## PF3D7_1343400, DNA repair protein RAD5, putative, Plasmodium falciparum [Q8IDQ5]

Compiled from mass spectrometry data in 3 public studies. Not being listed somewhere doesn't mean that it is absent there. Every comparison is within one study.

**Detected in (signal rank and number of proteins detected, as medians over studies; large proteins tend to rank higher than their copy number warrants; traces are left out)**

• stage V gametocytes: rank 1200 of 2300 (1 study)
• gametocytes: rank 2900 of 4700 (1 study)
• cultured cells: rank 2800 of 4100 (1 study)
• asexual blood stage (Plasmodium falciparum with Homo sapiens): rank 4000 of 5900 (1 study)

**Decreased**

• GID1 knockout vs wild type — Plasmodium falciparum parasites in cultured human red blood cells, whole cell lysate — 1.6× (n=5)
• GID2 knockout vs wild type — Plasmodium falciparum parasites in cultured human red blood cells, whole cell lysate — 2× (n=5)
• DPL deletion vs wild type, day 6 — Plasmodium falciparum IGP2 gametocytes in cultured human red blood cells — 1.7× (n=4)
• DPL deletion vs wild type, day 9 — Plasmodium falciparum IGP2 gametocytes in cultured human red blood cells — 3.4× (n=4)
• DPL deletion vs wild type, day 12 — Plasmodium falciparum IGP2 gametocytes in cultured human red blood cells — 6.1× (n=4)